Pseudomonas aeruginosa Pyochelin synthase PchD (pchD)

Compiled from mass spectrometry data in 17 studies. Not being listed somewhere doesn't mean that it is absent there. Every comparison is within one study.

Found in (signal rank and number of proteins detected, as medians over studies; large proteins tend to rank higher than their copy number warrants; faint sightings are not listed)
- cultured cells	rank 570 of 2600 (13 studies, middle half 370 to 770)
- cultured cells (Pseudomonas aeruginosa with Pseudomonas phage phiKZ)	rank 1100 of 3000 (2 studies, 760 to 1500)

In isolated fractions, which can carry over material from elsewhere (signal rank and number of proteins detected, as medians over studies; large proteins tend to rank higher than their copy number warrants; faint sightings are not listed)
- cultured cells, membranes	rank 750 of 3600 (1 study)

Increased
- oxaborole-resistant mutant 5 vs wild type [Pseudomonas aeruginosa cultured in LB medium to early stationary phase]: 1.7x (n=4)
- oxaborole-resistant mutant 7 vs wild type [Pseudomonas aeruginosa cultured in LB medium to early stationary phase]: 1.5x (n=4)
- 10 h vs 1 h of growth [Pseudomonas aeruginosa PA14 liquid cultures]: 1.9x (n=4)

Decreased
- 3 h vs 1 h of growth [Pseudomonas aeruginosa PA14 liquid cultures]: 1.5x (n=4)